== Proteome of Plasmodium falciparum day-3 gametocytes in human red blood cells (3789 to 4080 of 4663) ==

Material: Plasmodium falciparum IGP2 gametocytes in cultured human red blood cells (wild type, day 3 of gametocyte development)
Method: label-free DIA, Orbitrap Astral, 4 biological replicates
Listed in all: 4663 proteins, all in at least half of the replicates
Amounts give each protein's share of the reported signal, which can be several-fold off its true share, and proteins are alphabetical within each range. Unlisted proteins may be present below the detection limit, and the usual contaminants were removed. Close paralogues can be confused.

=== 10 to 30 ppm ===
MAL7P1.110, Inosine triphosphate pyrophosphatase
MNMA, Putative tRNA-specific 2-thiouridylase
PF11_0455, Coiled-coil domain-containing protein PF3D7_1144200
PF3D7_0105400.2, Uncharacterized protein
PF3D7_0109850, dolichol kinase
PF3D7_0208000, Serine repeat antigen 1
PF3D7_0208600, Ribosome-recycling factor
PF3D7_0215200, Uncharacterized protein
PF3D7_0215300, Acyl-CoA synthetase
PF3D7_0219500, Pseudouridine synthase, putative
PF3D7_0301000, Acyl-CoA synthetase
PF3D7_0311000, Uncharacterized protein
PF3D7_0311400, Kinase-related protein PKRP, putative
PF3D7_0318800, Triosephosphate isomerase
PF3D7_0412100, Ribosomal protein S12, mitochondrial
PF3D7_0418900, Uncharacterized protein
PF3D7_0508500, Guanidine nucleotide exchange factor
PF3D7_0509900, Uncharacterized protein
PF3D7_0512800, Uncharacterized protein
PF3D7_0514700, MORN repeat protein, putative
PF3D7_0516300, tRNA pseudouridine synthase, putative
PF3D7_0517900, Zinc finger protein, putative
PF3D7_0526300, WD repeat-containing protein 55, putative
PF3D7_0528500, F-actin-capping protein subunit alpha
PF3D7_0528600, Uncharacterized protein
PF3D7_0532500, Fam-b protein
PF3D7_0600400, Erythrocyte membrane protein 1, PfEMP1
PF3D7_0601600, Tetratricopeptide repeat protein, putative
PF3D7_0609900, Tetratricopeptide repeat protein
PF3D7_0615500, Cyclin-dependent kinase 2 homolog
PF3D7_0616500, TRAP-like protein
PF3D7_0618900.1, Phosphatidylinositol N-acetylglucosaminyltransferase subunit GPI1
PF3D7_0619800, Uncharacterized protein
PF3D7_0622100, Uncharacterized protein
PF3D7_0627200, Calmodulin
PF3D7_0700300, Rifin
PF3D7_0716700, Uncharacterized protein
PF3D7_0717100, Macro domain-containing protein
PF3D7_0723600, Proteasome assembly chaperone 4, putative
PF3D7_0732900, Rifin
PF3D7_0800700, Surface-associated interspersed protein 8.3 (SURFIN 8.3)
PF3D7_0814400, Phospholipase DDHD1, putative
PF3D7_0819400, Perforin-like protein 4
PF3D7_0819700, Uncharacterized protein
PF3D7_0822500, Dynein axonemal light chain 1
PF3D7_0825800, PH domain-containing protein
PF3D7_0826200, Alpha/beta hydrolase, putative
PF3D7_0826400, Alkyl transferase
PF3D7_0905700.1, Autophagy-related protein 3, putative
PF3D7_0908600, Putative tRNA (cytidine(32)/guanosine(34)-2'-O)-methyltransferase
PF3D7_0916900, Zinc finger protein, putative
PF3D7_0921500, Uncharacterized protein
PF3D7_0923500, Cyclin-dependent kinases regulatory subunit
PF3D7_0925100, Uncharacterized protein
PF3D7_0936400, Ring-exported protein 4
PF3D7_1008200, Endonuclease, putative
PF3D7_1026200, Uncharacterized protein
PF3D7_1031200, MORN repeat-containing protein 1
PF3D7_1031900, GPI transamidase component GPI16
PF3D7_1032900, RNA polymerase II-associated protein 1, putative
PF3D7_1034300, Thioredoxin-like associated protein 2, putative
PF3D7_1038700, Uncharacterized protein
PF3D7_1106500, Uncharacterized protein
PF3D7_1106600, DEAD/DEAH box helicase, putative
PF3D7_1114800, Glycerol-3-phosphate dehydrogenase [NAD(+)]
PF3D7_1117400, Uncharacterized protein
PF3D7_1118900, Uncharacterized protein
PF3D7_1121400, WD repeat-containing protein, putative
PF3D7_1124200, Thioredoxin-like protein, putative
PF3D7_1141100, Uncharacterized protein
PF3D7_1141700, OTU domain-containing protein, putative
PF3D7_1145500, ABC transporter B family member 3, putative
PF3D7_1201800, Cytochrome c oxidase assembly protein COX19, putative
PF3D7_1204900, Uncharacterized protein
PF3D7_1225300, PIN domain-containing protein
PF3D7_1226200, Uncharacterized protein
PF3D7_1228100, Leucine-rich repeat protein
PF3D7_1230900, non-specific serine/threonine protein kinase
PF3D7_1238900, Protein kinase 2
PF3D7_1243500, Vacuolar-sorting protein SNF7, putative
PF3D7_1251700, Tryptophan--tRNA ligase
PF3D7_1328200, Uncharacterized protein
PF3D7_1339700, Uncharacterized protein
PF3D7_1341500, Inner membrane complex suture component, putative
PF3D7_1348900, Uncharacterized protein
PF3D7_1368000, Uncharacterized protein
PF3D7_1401500, Esterase, putative
PF3D7_1414700, ubiquitinyl hydrolase 1
PF3D7_1415600, Uncharacterized protein
PF3D7_1425600, Zinc finger protein, putative
PF3D7_1432400, Leucine-rich repeat protein
PF3D7_1442200, GTP-binding protein, putative
PF3D7_1445800, SSD domain-containing protein
PF3D7_1452600, Mon2/Sec7/BIG1-like dimerisation and cyclophilin-binding domain-containing protein
PF3D7_1455000, protein-serine/threonine phosphatase
PF3D7_1468200, Telomere length and silencing protein 1, putative
PF3D7_1476800, Lysophospholipase, putative
PFF0380w, Protein PFF0380w
RH2b, Reticulocyte-binding protein homolog 2b
rps3, Ribosomal protein S3, putative

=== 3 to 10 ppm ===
CDPK5, Calcium-dependent protein kinase 5
CS, Chorismate synthase
DXR, 1-deoxy-D-xylulose 5-phosphate reductoisomerase, apicoplastic
IscU, Iron-sulfur cluster assembly protein IscU
lipA, Lipoyl synthase, apicoplast
NifU, NifU-like scaffold protein
PF10_0343, S-antigen protein
PF14_0093, Uncharacterized protein PF3D7_1409500
PF3D7_0100200, Rifin
PF3D7_0108600, J domain-containing protein
PF3D7_0111200, Uncharacterized protein
PF3D7_0201700, DnaJ protein, putative
PF3D7_0203900
PF3D7_0207400, Serine repeat antigen 7
PF3D7_0208300, Uncharacterized protein
PF3D7_0208400, Phosphatase
PF3D7_0210400, 50S ribosomal protein L33, putative
PF3D7_0211400, Beta-ketoacyl-ACP synthase III
PF3D7_0212700, SRR1-like protein
PF3D7_0214200, Ribosomal protein L13, mitochondrial
PF3D7_0220700, Exported protein (Hyp9)
PF3D7_0302600, ABC transporter B family member 4, putative
PF3D7_0313400, ATPase AAA-type core domain-containing protein
PF3D7_0313900, Uncharacterized protein
PF3D7_0314600, CBF1-interacting co-repressor CIR N-terminal domain-containing protein
PF3D7_0320600, Uncharacterized protein
PF3D7_0401900, Acyl-CoA synthetase
PF3D7_0402600, Stevor
PF3D7_0405300, Liver specific protein 2, putative
PF3D7_0408700, Perforin-like protein 1
PF3D7_0410000, Erythrocyte vesicle protein 1
PF3D7_0415200, Uncharacterized protein
PF3D7_0415800, RING zinc finger protein, putative
PF3D7_0417700, Chorein N-terminal domain-containing protein
PF3D7_0506200, TATA-box-binding protein
PF3D7_0509200, Leucine-rich repeat protein
PF3D7_0510400, PDCD2 domain-containing protein, putative
PF3D7_0514000, Tubulin--tyrosine ligase-like protein 9
PF3D7_0517100, Uncharacterized protein
PF3D7_0519300, Protoheme IX farnesyltransferase, mitochondrial
PF3D7_0527400, Uncharacterized protein
PF3D7_0529100, Thioredoxin-like protein, putative
PF3D7_0530900, Formin 1
PF3D7_0531300, Uncharacterized protein
PF3D7_0602300, Liver merozoite formation protein, putative
PF3D7_0608000, methylated diphthine methylhydrolase
PF3D7_0610700, Transcription factor Pcc1
PF3D7_0612400, Uncharacterized protein
PF3D7_0625500, Uncharacterized protein
PF3D7_0626300, Nodulation protein E
PF3D7_0629300, Phospholipase, putative
PF3D7_0709900, Uncharacterized protein
PF3D7_0719100, ATP synthase F0 subunit a-like protein, putative
PF3D7_0723500, Dynactin subunit 5
PF3D7_0724800, Kelch domain-containing protein, putative
PF3D7_0725000, Exonuclease 1
PF3D7_0727300, DNA (Cytosine-5)-methyltransferase
PF3D7_0728400.1, FAD assembly factor SdhE
PF3D7_0729700, Uncharacterized protein
PF3D7_0732200, Rifin
PF3D7_0811700, Uncharacterized protein
PF3D7_0814500, Uncharacterized protein
PF3D7_0815900, Dihydrolipoyl dehydrogenase, apicoplast
PF3D7_0820300, Uncharacterized protein
PF3D7_0825300, SAYSvFN domain-containing protein, putative
PF3D7_0832300, Plasmodium RESA N-terminal domain-containing protein
PF3D7_0906910, Tubulin-specific chaperone, putative
PF3D7_0910600, SNARE protein
PF3D7_0913500, Protease, putative
PF3D7_0915100, SUMO-conjugating enzyme UBC9
PF3D7_0915900, Uncharacterized protein
PF3D7_0920600, Heptatricopeptide repeat-containing protein
PF3D7_0923100, OTU domain-containing protein, putative
PF3D7_0926800, Coiled-coil domain-containing protein 52
PF3D7_0927000, HSP90 co-chaperone p23
PF3D7_0927400, Uncharacterized protein
PF3D7_0928800, Serine/threonine protein kinase, putative
PF3D7_0931300, Uncharacterized protein
PF3D7_0931500, Uncharacterized protein
PF3D7_0934000, histidine--tRNA ligase
PF3D7_1007300, RING-type E3 ubiquitin transferase
PF3D7_1011100, Uncharacterized protein
PF3D7_1012800, Uncharacterized protein
PF3D7_1013000, RING-type E3 ubiquitin transferase
PF3D7_1013800, Uncharacterized protein
PF3D7_1014500, Uncharacterized protein
PF3D7_1020100, Dynein light chain roadblock
PF3D7_1020400, rRNA (Cytosine-C(5))-methyltransferase, putative
PF3D7_1020500, Ribosomal silencing factor RsfS, putative
PF3D7_1021000, Uncharacterized protein
PF3D7_1025500, Uncharacterized protein
PF3D7_1028900, Inner membrane complex protein 1m, putative
PF3D7_1031800, Uncharacterized protein
PF3D7_1032000, Ribosome maturation factor RimM, putative
PF3D7_1033900, Ubiquitin-conjugating enzyme E2, putative
PF3D7_1037900, Uncharacterized protein
PF3D7_1101300, Rifin
PF3D7_1104500, WD repeat-containing protein, putative
PF3D7_1110800, Calmodulin binding protein
PF3D7_1112600, ATPase, putative
PF3D7_1112700, Uncharacterized protein
PF3D7_1114000, Dynein light chain Tctex-type, putative
PF3D7_1114500, Uncharacterized protein
PF3D7_1120700, Uncharacterized protein
PF3D7_1120900, Heat shock factor-binding protein 1
PF3D7_1122800, non-specific serine/threonine protein kinase
PF3D7_1127100, Deoxyuridine 5'-triphosphate nucleotidohydrolase
PF3D7_1127700, Uncharacterized protein
PF3D7_1129600, Phosphatidylinositol-4-phosphate 5-kinase, putative
PF3D7_1131200, Uncharacterized protein
PF3D7_1131800, Oxysterol-binding protein, putative
PF3D7_1142000, Heptatricopeptide repeat-containing protein, putative
PF3D7_1205400, Kelch domain-containing protein, putative
PF3D7_1206400, Rhodanese like protein, putative
PF3D7_1208500, Uncharacterized protein
PF3D7_1209800, ATP synthase mitochondrial F1 complex assembly factor 1, putative
PF3D7_1210300, Proteasome assembly chaperone 4
PF3D7_1226800, ubiquitinyl hydrolase 1
PF3D7_1227300, Uncharacterized protein
PF3D7_1227900, RNA pseudouridylate synthase, putative
PF3D7_1228200, Uncharacterized protein
PF3D7_1228700, Uncharacterized protein
PF3D7_1228900, Uncharacterized protein
PF3D7_1232400, CWC16 domain-containing protein, putative
PF3D7_1240400, Erythrocyte membrane protein 1, PfEMP1
PF3D7_1241600, Mitochondrial carrier protein, putative
PF3D7_1244900, Uncharacterized protein
PF3D7_1246900, RAC-beta serine/threonine protein kinase
PF3D7_1249700, Uncharacterized protein
PF3D7_1253100, Plasmodium RESA N-terminal domain-containing protein
PF3D7_1254700, Rifin
PF3D7_1305800, Uncharacterized protein
PF3D7_1307600, DNA-directed RNA polymerase subunit alpha, putative
PF3D7_1308800, Tyrosine recombinase
PF3D7_1309000, Uncharacterized protein
PF3D7_1310100, Uncharacterized protein
PF3D7_1310200, Uncharacterized protein
PF3D7_1317500, Uncharacterized protein
PF3D7_1318900, Uncharacterized protein
PF3D7_1319200, Uncharacterized protein
PF3D7_1319500, Uncharacterized protein
PF3D7_1325900, Uncharacterized protein
PF3D7_1330100, Uncharacterized protein
PF3D7_1336100, Uncharacterized protein
PF3D7_1343100, Uncharacterized protein
PF3D7_1348000, Uncharacterized protein
PF3D7_1349100, Nucleoside diphosphate hydrolase, putative
PF3D7_1349700, Peptidase, putative
PF3D7_1350700, N6-adenine-specific methylase, putative
PF3D7_1364600, Aldehyde reductase, putative
PF3D7_1368500, Heptatricopeptide repeat-containing protein, putative
PF3D7_1369100, Uncharacterized protein
PF3D7_1372300, Plasmodium RESA N-terminal domain-containing protein
PF3D7_1400600, Rifin
PF3D7_1401900, Leucine-rich repeat protein
PF3D7_1404700, Cysteine-rich small secreted protein CSS, putative
PF3D7_1405300, DNA-directed primase/polymerase protein
PF3D7_1406500, WD repeat-containing protein 65, putative
PF3D7_1408800, Uncharacterized protein
PF3D7_1408900, tRNA-dihydrouridine synthase
PF3D7_1411800, Uncharacterized protein
PF3D7_1412200, MORN repeat protein
PF3D7_1416000, Uncharacterized protein
PF3D7_1420800, Dynein light chain, putative
PF3D7_1420900, mannose-1-phosphate guanylyltransferase
PF3D7_1422200, Uncharacterized protein
PF3D7_1422600, Uncharacterized protein
PF3D7_1427200, Selenoprotein
PF3D7_1428200, Major facilitator superfamily domain-containing protein, putative
PF3D7_1431900, Choline transporter-like protein
PF3D7_1432300, Importin N-terminal domain-containing protein
PF3D7_1435900, Ubiquinol-cytochrome c chaperone domain-containing protein
PF3D7_1436200, Basal complex protein BCP1
PF3D7_1440800, Major facilitator superfamily domain-containing protein, putative
PF3D7_1441000, Cytoplasmic tRNA 2-thiolation protein 2, putative
PF3D7_1442000, ADP-ribosylation factor, putative
PF3D7_1442100, Replication factor A protein 3, putative
PF3D7_1442800, Elongation factor Ts, mitochondrial
PF3D7_1444900, Uncharacterized protein
PF3D7_1446400, Pyruvate dehydrogenase E1 component subunit beta
PF3D7_1448100, Uncharacterized protein
PF3D7_1449300.1, B-related factor 1
PF3D7_1449900, Uncharacterized protein
PF3D7_1458200, Uncharacterized protein
PF3D7_1461100, Uncharacterized protein
PF3D7_1465800, Dynein beta chain, putative
PF3D7_1471600, Uncharacterized protein
PF3D7_1475000, Mediator of RNA polymerase II transcription subunit 31
PF3D7_1476200, Plasmodium RESA N-terminal domain-containing protein
RH5, Reticulocyte-binding protein homolog 5
rpl16, Apicoplast ribosomal protein L16
rpoC1, DNA-directed RNA polymerase subunit beta'